KIF13A – Kinesin family member 13A in Sus scrofa

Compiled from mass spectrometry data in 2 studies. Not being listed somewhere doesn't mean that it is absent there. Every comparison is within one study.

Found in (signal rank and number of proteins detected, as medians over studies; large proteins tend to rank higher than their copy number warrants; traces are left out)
  stomach fundus: rank 580 of 2400 (1 study)
  distal colon: rank 930 of 3200 (1 study)
  cecum: rank 1200 of 3500 (1 study)
  proximal colon: rank 1200 of 3500 (1 study)
  ileum: rank 1400 of 3300 (1 study)
  duodenum: rank 1700 of 3500 (1 study)
  stomach pylorus: rank 1600 of 3000 (1 study)
  jejunum: rank 2300 of 3500 (1 study)
  left atrium: rank 3300 of 5200 (1 study)
  right atrium: rank 3300 of 5200 (1 study)
  right ventricle: rank 3300 of 5000 (1 study)
  left ventricle: rank 3300 of 5000 (1 study)